Bordetella pertussis ascD (CDP-6-deoxy-L-threo-D-glycero-4-hexulose-3-dehy drase reductase)

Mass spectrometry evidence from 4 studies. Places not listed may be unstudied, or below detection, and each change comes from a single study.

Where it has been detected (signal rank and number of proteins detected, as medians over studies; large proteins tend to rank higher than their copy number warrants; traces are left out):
- cultured cells | no. 180 of 1500 (4 studies, 100 to 240)

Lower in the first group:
- iron-depleted vs iron-replete medium, wild type, in Bordetella pertussis Tohama I cultured in Steiner-Scholte medium: 2.9× (n=4)
- iron-depleted vs iron-replete medium, hfq mutant, in Bordetella pertussis Tohama I cultured in Steiner-Scholte medium: 2× (n=4)